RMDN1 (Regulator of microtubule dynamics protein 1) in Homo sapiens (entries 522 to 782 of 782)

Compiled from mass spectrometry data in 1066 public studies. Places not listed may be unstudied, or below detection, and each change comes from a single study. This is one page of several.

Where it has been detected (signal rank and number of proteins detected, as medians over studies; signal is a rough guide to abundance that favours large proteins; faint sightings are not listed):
• muscle-tendon tissue: rank 2100 of 3000 (1 study)
• colon mucosa: rank 2600 of 4600 (2 studies, 2500 to 2700)
• EA.hy926 cells: rank 3400 of 7900 (2 studies, 2900 to 3900)
• MM6 cells: rank 2900 of 5900 (1 study)
• trophoblast stem cells: rank 2700 of 5200 (2 studies, 2600 to 2900)
• OCI-Ly1 cells: rank 3400 of 7900 (1 study)
• brain endothelial cells: rank 3500 of 8500 (1 study)
• naive pluripotent stem cells: rank 2500 of 4300 (1 study)
• intestinal epithelial cell monolayers: rank 2800 of 5500 (1 study)
• Caco-2 cells: rank 2800 of 5200 (5 studies, 2600 to 4400)
• aortic valve: rank 2400 of 3800 (1 study)
• SK-N-BE(2)-C cells: rank 2600 of 4700 (1 study)
• bile duct: rank 2600 of 4600 (1 study)
• 2102Ep cells: rank 2200 of 3200 (1 study)
• brainstem: rank 2400 of 4000 (1 study)
• T-REx-293 cells: rank 3200 of 7100 (2 studies, 3000 to 3500)
• medulloblastoma: rank 3400 of 7700 (2 studies, 3200 to 3600)
• BT40 cells: rank 2600 of 4600 (1 study)
• A549 cells: rank 3100 of 6500 (21 studies, middle half 2600 to 3400)
• high-grade glioma: rank 2600 of 4600 (1 study)
• C3A cells: rank 2300 of 3400 (1 study)
• Calu-3 cells (Homo sapiens with Severe acute respiratory syndrome coronavirus 2): rank 3300 of 7400 (3 studies, 2600 to 3400)
• neuroepithelial stem cells: rank 2200 of 3200 (1 study)
• EOL-1 cells: rank 3000 of 5900 (1 study)
• sperm: rank 2700 of 5000 (3 studies, 1400 to 3000)
• hESC-derived organoids: rank 3300 of 7200 (1 study)
• AGS cells: rank 2800 of 5300 (3 studies, 2400 to 3400)
• pancreatic stellate cells: rank 2500 of 4200 (1 study)
• intracellular in epithelial cells (Pseudomonas aeruginosa with Homo sapiens): rank 2500 of 4200 (1 study)
• activated CD4+ T cells: rank 2300 of 3400 (1 study)
• Huh7 xenograft tumor (Homo sapiens with Mus musculus): rank 2600 of 4400 (1 study)
• N/TERT keratinocytes: rank 2700 of 4700 (1 study)
• teratoma: rank 2300 of 3400 (1 study)
• lung tumor: rank 3200 of 6600 (3 studies, 1800 to 4000)
• nasal mucosa: rank 2500 of 4000 (1 study)
• ACHN cells: rank 2300 of 3400 (1 study)
• HPB-ALL cells: rank 2300 of 3200 (1 study)
• MDA-MB-468 cells: rank 3100 of 6200 (4 studies, 2400 to 4300)
• GSC456 glioblastoma stem cells: rank 3300 of 7000 (1 study)
• LUHMES cells: rank 2700 of 4700 (2 studies, 2000 to 3500)
• iPSC-derived cardioids: rank 2700 of 4600 (1 study)
• HUVEC-CS cells: rank 3100 of 5900 (1 study)
• medulloblastoma tumor: rank 3600 of 8300 (1 study)
• Caki-1 cells: rank 2300 of 3400 (1 study)
• foreskin fibroblasts: rank 2900 of 5100 (2 studies, 1500 to 4300)
• cervical squamous cell carcinoma cells: rank 3200 of 6300 (1 study)
• SKM-1 cells: rank 3200 of 6000 (1 study)
• brain microvascular endothelial cells: rank 3300 of 6300 (2 studies, 3200 to 3300)
• cortical organoids: rank 2900 of 4900 (3 studies, 2600 to 3400)
• KMS-34 cells: rank 2800 of 4700 (1 study)
• CaOV3 cells: rank 2900 of 5000 (1 study)
• urothelial tumoroids: rank 2600 of 3800 (1 study)
• stem cell-derived islets: rank 2800 of 4700 (1 study)
• colorectal adenoma: rank 3300 of 6300 (2 studies, 3100 to 3400)
• SCaBER cells: rank 3000 of 5400 (1 study)
• LOUCY cells: rank 2500 of 3600 (1 study)
• NIH:OVCAR-3 cells: rank 2900 of 4900 (1 study)
• colon: rank 2800 of 4400 (5 studies, 2300 to 2800)
• lung microvascular endothelial cells: rank 2800 of 4600 (1 study)
• HEL cells: rank 3100 of 5500 (1 study)
• NCI-H2030 cells: rank 3200 of 5600 (2 studies, 3000 to 3400)
• HEK293A cells: rank 2800 of 4400 (1 study)
• anterior lens capsule: rank 3200 of 5500 (1 study)
• 293T cells: rank 3700 of 7600 (1 study)
• germinal vesicle oocytes: rank 3300 of 6000 (1 study)
• temporal cortex: rank 3000 of 4800 (2 studies, 2900 to 3100)
• ovarian carcinoma: rank 2900 of 4400 (1 study)
• lentoid bodies: rank 4100 of 8700 (1 study)
• MKL-1 cells (Homo sapiens with Merkel cell polyomavirus): rank 2700 of 3900 (1 study)
• exocrine pancreas: rank 3300 of 5800 (2 studies, 2400 to 4200)
• Capan-2 cells: rank 3100 of 4900 (1 study)
• LM3 cells: rank 3200 of 5300 (1 study)
• 293T cells (Homo sapiens with Severe acute respiratory syndrome coronavirus 2): rank 3800 of 7600 (1 study)
• blood platelets: rank 2800 of 4100 (1 study)
• SET-2 cells: rank 3400 of 5900 (1 study)
• pancreatic islets: rank 3700 of 6900 (1 study)
• brain organoids (Homo sapiens with Oropouche virus): rank 3300 of 5200 (1 study)
• MD55A3 cells: rank 4000 of 7700 (1 study)
• oral squamous cell carcinoma: rank 3100 of 4600 (1 study)
• dentate gyrus: rank 3200 of 4900 (1 study)
• KBM-7 cells: rank 4000 of 7500 (1 study)
• tumor: rank 3700 of 6200 (1 study)
• vertebra bone marrow: rank 3400 of 5400 (1 study)
• vertebra: rank 3500 of 5700 (1 study)
• HL-60 cells: rank 3500 of 5600 (2 studies, 3500 to 3600)
• OVSAHO cells: rank 3300 of 5000 (1 study)
• OE33 cells: rank 3500 of 5500 (1 study)
• K029A cells: rank 3900 of 6600 (1 study)
• COR-L24 cells: rank 4400 of 8500 (1 study)
• 2-cell embryo: rank 3700 of 6100 (1 study)
• DAOY cells: rank 3700 of 5900 (2 studies, 2500 to 4900)
• skull: rank 3400 of 5100 (1 study)
• brain: rank 3600 of 5700 (2 studies, 3000 to 4300)
• RCC4 cells: rank 3800 of 6300 (1 study)
• metastatic pancreatic ductal adenocarcinoma tumor: rank 4000 of 7000 (1 study)
• pancreatic stroma: rank 3500 of 5300 (1 study)
• A549 cells (Homo sapiens with Influenza B virus): rank 3500 of 5300 (1 study)
• pelvis: rank 3600 of 5400 (1 study)
• exocrine pancreas parenchyma: rank 3800 of 5900 (1 study)
• HMy2.C1R cells: rank 4400 of 7700 (1 study)
• NCI-H929 cells: rank 4600 of 8500 (1 study)
• A549-hACE2 cells: rank 4100 of 6700 (1 study)
• UT-7 cells: rank 3900 of 5900 (1 study)
• A549-hACE2 cells (Homo sapiens with Severe acute respiratory syndrome coronavirus 2): rank 4200 of 6700 (1 study)
• KM12 cells: rank 4200 of 6700 (1 study)
• ME-1 cells: rank 3900 of 5800 (1 study)
• PLB-985 cells: rank 4000 of 5900 (1 study)
• midbrain organoids: rank 4100 of 6300 (1 study)
• hippocampal graft (Homo sapiens with Mus musculus): rank 4700 of 7600 (1 study)

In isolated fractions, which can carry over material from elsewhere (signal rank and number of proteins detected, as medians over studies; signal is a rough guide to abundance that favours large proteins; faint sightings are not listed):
• U2OS cells, mitochondrial membranes: rank 460 of 3600 (1 study)
• U2OS cells, mitochondria: rank 350 of 2100 (1 study)
• SH-SY5Y cells, mitochondria: rank 430 of 3000 (1 study)
• MCF7 cells, nucleus: rank 290 of 980 (1 study)
• fibroblasts, organelles: rank 930 of 6700 (1 study)
• PC-3 cells, membranes: rank 800 of 4600 (1 study)
• HEK293 cells, mitochondria: rank 990 of 5600 (4 studies, 170 to 1400)
• T47D cells, mitochondria: rank 610 of 2100 (1 study)
• U2OS cells, mitochondria-enriched membranes: rank 840 of 3900 (1 study)
• fibroblasts, nucleus: rank 1100 of 6600 (1 study)
• fibroblasts, organelles (Homo sapiens with Murine respirovirus): rank 1100 of 6700 (1 study)
• HEK293T cells, mitochondria: rank 740 of 2800 (3 studies, 580 to 860)
• engineered vascular tissue, soluble extract: rank 1300 of 8100 (1 study)
• metastatic melanoma tissue, extracellular vesicles: rank 1100 of 6000 (1 study)
• fibroblasts, nucleus (Homo sapiens with Murine respirovirus): rank 1300 of 6600 (1 study)
• induced pluripotent stem cells, mitochondria-enriched membranes: rank 930 of 3300 (1 study)
• engineered vascular tissue, ECM-enriched extract (guanidine): rank 1400 of 7800 (1 study)
• HEK293 cells, nucleoplasm: rank 1100 of 4000 (1 study)
• IMR-90 cells, soluble fraction: rank 1900 of 7100 (1 study)
• glioblastoma cells, mitochondria-associated membranes: rank 2000 of 7500 (1 study)

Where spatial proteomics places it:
• mitochondrion (UniProt gives cytoplasm and cytoskeleton): U2OS cells, Flp-In 293 cells, MRC-5 cells, fibroblasts, HFFF2 cells, liver, HEK293 cells, THP-1 cells, iNeurons, iPSC-CMs, A549 cells

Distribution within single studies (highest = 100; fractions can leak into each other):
• prostate cancer cell lines 100, pleura cancer cell lines 88, biliary tract cancer cell lines 71, pancreas cancer cell lines 64, down to haematopoietic and lymphoid cancer cell lines 28
• SK-BR-3 cells 100, MCF7 cells 71, LCC2 cells 71, HCC1569 cells 47, down to HCC1187 cells 24
• T47D cells 100, MCF7 cells 86, HCC1419 cells 67, HCC1143 cells 57, down to BT-20 cells 36
• HCC1599 cells 100, HCC2157 cells 95, HCC1937 cells 77, MDA-MB-453 cells 72, down to MDA-MB-468 cells 33
• RKO cells 100, induced pluripotent stem cells 59, HT-29 cells 57
• foreskin fibroblasts 100, embryoid bodies 64, embryonic stem cells 55
• foreskin fibroblasts 100, embryoid bodies 65, embryonic stem cells 52
• MM1 cells 100, MOLM-13 cells 62, MV4-11 cells 40, HEL92.1.7 cells 39, down to PL-21 cells 3
• COG-LL-356h cells 100, MHH-CALL-4 cells 84, TALL-104 cells 84, 697 cells 83, down to PEER cells 27
• SU.86.86 cells 100, TT cells 65, KYSE-270 cells 46, COR-L24 cells 24
• foreskin fibroblasts 100, 2102Ep cells 37, embryonic stem cells 36
• SK-BR-3 cells membranes 100
• CAL-33 cells 100, SK-N-AS cells 86, Jurkat cells 61, HEK293T cells 46
• HCT116 cells 100, U2OS cells 81, RPE1 cells 51, HEK293T cells 49
• SNU-182 cells 100, Hep3B cells 79, HepG2 cells 74, HuH-6 cells 72, down to HuH-1 cells 40
• MCF7 cells 100, SK-MEL-2 cells 53, LPS141 cells 48, A431 cells 43, down to Jurkat cells 25
• Panc 10.05 cells 100, AsPC-1 cells 88, HPAC cells 85, PANC-1 cells 51, down to MIA PaCa-2 cells 18
• LNCaP cells 100, RKO cells 49, MCF7 cells 42, U2OS cells 34, down to A549 cells 7
• SNU-182 cells 100, PH5CM-LTb1 cells 80, Hep3B cells 80, PH5CH-LTm cells 76, down to HuH-1 cells 40
• NCI-H1975 cells culture medium 100, NCI-H1437 cells culture medium 71, NCI-H23 cells culture medium 30
• KURAMOCHI cells 100, JHOC-5 cells 74, ES-2 cells 68, SK-OV-3 cells 68, down to IGROV1 cells 26
• fractions of MDA-MB-231 cells: motile vesicles 100, blebbisomes 57, large extracellular vesicles 22, small extracellular vesicles 5

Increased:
• 22Rv1 prostate cancer cells vs benign RWPE-1 cells, both in MEM, in human 22Rv1 prostate cancer cells vs human RWPE-1 benign prostate epithelial cells: 1.7× (n=3)
• dBET6-resistant vs parental, in human A1847 ovarian cancer cells: 1.6× (n=4)
• EBV infection (4 days) vs uninfected, in primary B cells isolated from human peripheral blood and cultured: 1.6× (n=3)
• EBV infection (7 days) vs uninfected, in primary B cells isolated from human peripheral blood and cultured: 1.6× (n=3)
• EBV infection (14 days) vs uninfected, in primary B cells isolated from human peripheral blood and cultured: 1.6× (n=3)
• EBV infection (28 days) vs uninfected, in primary B cells isolated from human peripheral blood and cultured: 1.7× (n=3)
• 120 days of differentiation vs undifferentiated stem cells, in human neocortex-derived neuroepithelial stem cell cultures: 1.7× (n=2)
• rosiglitazone vs solvent control, in adipocytes differentiated in culture from stromal vascular fraction cells of human subcutaneous adipose tissue: 2.8× (n=7)
• neoplastic parenchyma vs histologically healthy acinar parenchyma, in microdissected parenchymal regions of pancreas from pancreatic ductal adenocarcinoma patients: 1.8× (n=9)
• 5 µM FRB44 vs untreated, in patient-derived GNS166 glioma stem cells cultured as adherent neural stem cell cultures: 1.5× (n=4)
• YRDC knockdown vs control knockdown, both in high threonine medium, in human GSC456 glioblastoma stem cells: 1.3× (n=4)
• narciclasine (24 h) vs DMSO, in human HMC3 microglial cells: 1.5× (n=3)
• day 2 vs day 0 of neuronal differentiation, in H9 human embryonic stem cells differentiating into induced neurons by NGN2 induction: 1.5× (n=2)
• day 4 vs day 0 of neuronal differentiation, in H9 human embryonic stem cells differentiating into induced neurons by NGN2 induction: 2× (n=2)
• day 6 vs day 0 of neuronal differentiation, in H9 human embryonic stem cells differentiating into induced neurons by NGN2 induction: 1.9× (n=2)
• day 8 vs day 0 of neuronal differentiation, in H9 human embryonic stem cells differentiating into induced neurons by NGN2 induction: 2× (n=2); this study has 2 more such comparisons
• day 60 vs day 5 of maturation, wild type, in human iPSC-derived cardiomyocytes: 7.5× (n=3)
• day 60 vs day 5 of maturation, cTnC D65A mutant, in human iPSC-derived cardiomyocytes: 2.7× (n=3)
• day 5 vs day 0 of doxycycline-induced NGN3 differentiation, in human NGN3-inducible iPSC-derived neurons (NGN3m line) differentiated in culture: 1.6× (n=3)
• day 7 of differentiation vs day 0 iPSCs, in human Ff-I01 iPSCs differentiated into hepatocyte-like cells in 2D culture: 1.6× (n=3)
• day 11 of differentiation vs day 0 iPSCs, in human Ff-I01 iPSCs differentiated into hepatocyte-like cells in 2D culture: 1.3× (n=3)
• day 13 of differentiation vs day 0 iPSCs, in human Ff-I01 iPSCs differentiated into hepatocyte-like cells in 2D culture: 1.9× (n=3)
• day 17 of differentiation vs day 0 iPSCs, in human Ff-I01 iPSCs differentiated into hepatocyte-like cells in 2D culture: 3.5× (n=2)
• day 21 of differentiation vs day 0 iPSCs, in human Ff-I01 iPSCs differentiated into hepatocyte-like cells in 2D culture: 2.2× (n=3)
• apical-out suspension culture vs Matrigel culture, both in differentiation medium for 6 days, in human jejunal enteroids derived from adult stem cells: 2.1× (n=4)
• differentiation day 4 (96 h) vs proliferating myoblasts (day -1), in immortalized human KM155C25 skeletal muscle satellite cells: 1.3× (n=3)
• hepatocellular carcinoma tumor vs adjacent non-tumor tissue, in liver tissue from patients with hepatocellular carcinoma: 1.5× (n=124)
• LNCaP prostate cancer cells vs benign RWPE-1 cells, both in MEM, in human LNCaP prostate cancer cells vs human RWPE-1 benign prostate epithelial cells: 2.8× (n=3)
• day 15 of differentiation vs day 0, wild type, in human LUHMES cells differentiated towards neurons in culture: 1.9× (n=3)
• long-term estrogen-deprived (LTED) vs parental, both serum-starved and unstimulated, in human MCF7 breast cancer cells: 2.4× (n=3)
• long-term estrogen-deprived (LTED) cells in their own estrogen-free medium vs parental cells in normal medium, in human MCF7 breast cancer cells: 2.2× (n=3)
• long-term estrogen deprivation vs parental regular medium, in human MCF7 breast cancer cells: 2.2× (n=3)
• PLXNB2 siRNA knockdown vs control siRNA, both as clusters, in human MDA-MB-231 breast cancer cells: 1.5× (n=3)
• palbociclib (7 days) vs DMSO, in serum-containing medium, in human MDA-MB-231 breast cancer cells: 1.4× (n=2)
• palbociclib (7 days) vs DMSO, serum-free medium for the last 24 h, in human MDA-MB-231 breast cancer cells: 1.4× (n=3)
• E14 (1 µM, 18 h) vs DMSO, in human MM.1S multiple myeloma cells: 1.7× (n=4)
• PMA (96 h) vs untreated, in human MO3.13 oligodendroglial cell line: 1.7× (n=3)
• 100 nM crenolanib vs DMSO control, in extracellular vesicles secreted by human MOLM-14 acute myeloid leukemia cells: 1.9× (n=3)
• 10 nM crenolanib plus 50 nM HPI-1 vs DMSO control, in extracellular vesicles secreted by human MOLM-14 acute myeloid leukemia cells: 1.7× (n=3)
• DNMT3L knockout vs wild type, in chromatin-enriched fraction of human H9 naive pluripotent stem cells: 2.4× (n=3)
• doxycycline-induced CDS2 knockout vs DMSO vehicle, in human OMM2.5 uveal melanoma cells expressing Cas9 with a doxycycline-inducible CDS2 sgRNA: 1.4× (n=3)
• day 59 duct-like organoids vs day 13 pancreatic progenitors, in pancreatic cells differentiated in vitro from human embryonic stem cell line HUES8: 1.4× (n=3)
• ZNF217 knockout vs wild type, in human RC-K8 lymphoma cell clones: 1.3× (n=4)
• day 8 vs day 0 of neuronal induction, 2D culture, in human ReNcell neural stem cells differentiated into neurons: 1.7× (n=2)
• day 18 vs day 0 of neuronal induction, 2D culture, in human ReNcell neural stem cells differentiated into neurons: 1.7× (n=2)
• miR-143 mimic vs scrambled control miRNA, in primary human retinal endothelial cells: 1.9× (n=4)
• retinoic acid (7 days) vs vehicle, in human SH-SY5Y neuroblastoma cells: 1.7× (n=3)
• FT671 vs DMSO, undifferentiated, in human SH-SY5Y neuroblastoma cells: 1.8× (n=3)
• retinoic acid in 10% FBS for 6 days vs undifferentiated, in human SH-SY5Y neuroblastoma cells: 1.7× (n=3)
• retinoic acid in 3% FBS for 6 days vs undifferentiated, in human SH-SY5Y neuroblastoma cells: 1.6× (n=3)
• differentiation for 10 days vs undifferentiated, wild type, in human SH-SY5Y neuroblastoma cells: 2× (n=3)
• long-term endurance training vs untrained, in men, in vastus lateralis skeletal muscle of adult men: 1.4× (n=9)
• 2 days after wounding vs 1 day after wounding, in full-thickness skin biopsies from leg wounds of healthy older adults: 1.6× (n=14)
• 7 days after wounding vs 1 day after wounding, in full-thickness skin biopsies from leg wounds of healthy older adults: 1.4× (n=14)
• 500 nM decitabine vs untreated, in human SKOV3-IP1 ovarian cancer cells: 1.7× (n=3)
• TNF plus cycloheximide (4 h) vs before treatment, in culture supernatant of human THP-1 cells: 2.5× (n=4)
• MVA infection (12 h) vs mock-infected (12 h), in PMA-differentiated human THP-1 macrophages: 1.4× (n=2)
• PMA-differentiated M0 macrophages vs undifferentiated THP-1 monocytes, in PMA-differentiated human THP-1 macrophages vs human THP-1 cells: 1.6× (n=3)
• etoposide-resistant WERI-ETOR vs parental WERI-RB1, in human WERI-RB1 retinoblastoma cells: 1.7× (n=5)

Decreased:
• PeS-9 (4 µM, 48 h) vs DMSO vehicle, in human 22Rv1 prostate cancer cells: 1.7× (n=3)
• TYW2 knockout vs wild type, in human A375 melanoma cells: 1.8× (n=6)
• cortical organoids (BrainPhys medium) vs undifferentiated iPSCs, in 10-week cortical organoids differentiated from human induced pluripotent stem cells vs human induced pluripotent stem cells (UCLiOO017-A-1 line): 1.8× (n=3)
• HNF4A DNA-binding domain deletion vs wild type, at day 9, in hepatic progenitor cells (day 9 of differentiation) derived from human embryonic stem cells: 1.5× (n=4)
• HNF4A DNA-binding domain deletion vs wild type, at day 16, in immature hepatocytes (day 16 of differentiation) derived from human embryonic stem cells: 2.5× (n=4)
• MERS-CoV infection (24 h) vs mock, in human Huh7 hepatoma cells: 1.4× (n=3)
• iPSC 201B7 vs parental dermal fibroblasts, in human induced pluripotent stem cells 201B7 vs human dermal fibroblasts HDF1388 in culture: 1.7× (n=3)
• ATP6V1E1 knockdown vs non-targeting control, in lysosomes isolated by Lyso-IP from human K562 CRISPRi cells (total lysosomal extract): 1.8× (n=3)
• day 34 vs day 22 of differentiation, in kidney organoids differentiated from human induced pluripotent stem cells: 1.5× (n=3)
• co-culture with neural progenitor cells vs spheroids alone, in human MCF-7 breast cancer cells FACS-sorted from 3D spheroids: 1.4× (n=4)
• formalin-fixed paraffin-embedded vs fresh frozen preservation, in WHO grade I meningioma tumour tissue from patients: 1.9× (n=8)
• day 120 vs day 40 in hSYN1::dTomato+ neurons, in hSYN1::dTomato-positive cells FACS-sorted from telencephalic organoids grown from human H9 dual reporter stem cells: 1.3× (n=3)
• long-term zinc treatment vs untreated, in human PC-3 prostate cancer cells: 1.7× (n=3)
• signet ring carcinoma cells vs non-cancerous epithelial cells, in laser-microdissected cells from formalin-fixed prostate tissue of a patient with signet ring cell carcinoma: 1.7× (n=3)
• doxycycline-induced EWSR1-FLI1 knockdown vs untreated, in human RD-ES Ewing sarcoma cells with doxycycline-inducible EWSR1-FLI1 shRNA: 1.8× (n=3)
• day 8 vs day 0 of neuronal induction, 3D culture, in human ReNcell neural stem cells differentiated into neurons: 1.5× (n=2)
• day 18 vs day 0 of neuronal induction, 3D culture, in human ReNcell neural stem cells differentiated into neurons: 2× (n=2)
• palbociclib alone (enlarged) vs palbociclib plus Torin1 for 6 days, in human RPE1 cells arrested in G1 with palbociclib: 1.3× (n=3)
• CPSF6 knockdown vs non-silencing control, both at 37 °C, in human U-2 OS osteosarcoma cells: 1.6× (n=4)
• CPSF6 knockdown vs non-silencing control, both at 32 °C, in human U-2 OS osteosarcoma cells: 1.7× (n=4)
• CPSF6 knockdown vs non-silencing control, both at 39 °C, in human U-2 OS osteosarcoma cells: 1.7× (n=4)

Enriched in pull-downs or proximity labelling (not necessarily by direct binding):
• APEX2-ULK1 vs APEX2 alone, both with FIP200 siRNA, in APEX2 proximity-labelling streptavidin pull-downs from human HEK293 Flp-In T-REx cells: 3× (n=3)
• K57A-Rlig1 pull-down vs bead control, unstressed cells, in pull-downs with recombinant K57A-Rlig1 from lysates of human HEK293 Rlig1-knockout cells vs pull-downs with beads alone from lysates of human HEK293 Rlig1-knockout cells: quantified only in K57A-Rlig1 (n=3)
• TOMM22-FLAG pull-down vs empty vector pull-down, both after tBu-PhoX crosslinking, in anti-FLAG pull-downs from mitochondria of human HEK293T cells: 7.4× (n=5)
• AFG3L2-His pull-down vs cells without His-tagged bait, in anti-His pull-downs from human HEK293T Flp-In T-REx cells after DSP cross-linking and digitonin lysis: 11× (n=4)
• AFG3L2 E408Q-His pull-down vs cells without His-tagged bait, in anti-His pull-downs from human HEK293T Flp-In T-REx cells after DSP cross-linking and digitonin lysis: 13× (n=4)
• TLR7 probe vs IgG control, in streptavidin pull-downs of cell-surface proximity-labelled human MEL562 melanoma cells: 7.1× (n=3)
• 673A-Ald probe pull-down vs DMSO no-probe control, in streptavidin pull-downs from human cells with doxycycline-induced NRAS Q61R expression after 14 days of senescence induction: quantified only in 673A-Ald probe (n=4)
• APEX2-ULK1-K46I vs APEX2 alone, both tethered to mitochondria, in APEX2 proximity-labelling streptavidin pull-downs from human U2OS Flp-In T-REx cells expressing mitochondria-anchored FRB-FIS1: 3.6× (n=3)

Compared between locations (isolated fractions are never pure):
• embryonal carcinoma cells vs foreskin fibroblasts, in Homo sapiens: 2.5× lower (n=3)
• primary adipocytes vs stromal vascular fraction, in Homo sapiens: 1.9× higher (n=7)
• density fraction 7 (mitochondria-enriched EVs) vs fraction 4 (endo-lysosomal-enriched EVs), in extracellular vesicles isolated by density gradient from postmortem brain tissue of individuals with Alzheimer's disease: 1.7× higher (n=8)
• membrane/organelle fraction vs cytosol, resting cells, in Homo sapiens CD4+ T cells: 7.8× higher (n=3)
• isolated cerebral vessels vs bulk cortical tissue, in cortical brain tissue of healthy adult humans: 3.4× higher (n=4)
• cultured fibroblasts vs cultured keratinocytes, in Homo sapiens: 2.1× lower (n=5)
• embryonic stem cells vs foreskin fibroblasts, in Homo sapiens: 2.7× lower (n=3)
• fibroblasts vs embryonic stem cells, in Homo sapiens: 1.6× higher (n=3)
• foreskin fibroblasts vs H9 embryonic stem cells, in Homo sapiens: 1.8× higher (n=3)
• foreskin fibroblasts vs HS980 embryonic stem cells, in Homo sapiens: 1.8× higher (n=3)
• immortalized HCMEC/D3 cells vs primary HBMVEC, in Homo sapiens: 1.7× higher (n=3)
• HCT116 vs HCT15 cells, both with BSA vehicle, in Homo sapiens: 4.7× higher (n=6)
• HUVECs vs iPSCs, in Homo sapiens: 2× higher (n=3)
• KURAMOCHI vs OVSAHO cells, in Homo sapiens: 2.6× higher (n=6)
• KURAMOCHI vs NIHOVCAR3 cells, in Homo sapiens: 1.9× higher (n=6)
• KURAMOCHI vs CAOV3 cells, in Homo sapiens: 1.8× higher (n=6)
• MCF-7 vs HEK293 cells, in Homo sapiens: 4.5× higher (n=3)
• MoVes vs small EVs, in extracellular vesicles from human MDA-MB-231 breast cancer cells: 19× higher (n=3)
• RKO cells vs iPSCs, in Homo sapiens: 1.7× higher (n=3)

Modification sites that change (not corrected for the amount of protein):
• K272 acetylation (Q96DB5): HDAC3 knockout with catalytically inactive HDAC3 vs wild type, in human HAP1 cells: 1.4× lower (n=3)
• Y103 and/or T107 and/or Y109 phosphorylation (Q96DB5): USP7 inhibitor (2 h) vs untreated, in human retinal pigment epithelial cells: 1.6× lower (n=3)